**si:ch211-160o17.2 (Inositol polyphosphate 1-phosphatase) in Danio rerio [A0A8N7TAF6]**

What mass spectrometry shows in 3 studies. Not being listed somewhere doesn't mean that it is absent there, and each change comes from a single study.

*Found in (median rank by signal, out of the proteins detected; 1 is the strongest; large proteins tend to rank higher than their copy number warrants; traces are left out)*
  PAC2 cells  rank 3200 of 6400 (1 study)
  embryo  rank 3700 of 7700 (1 study)
  liver  rank 3000 of 5200 (1 study)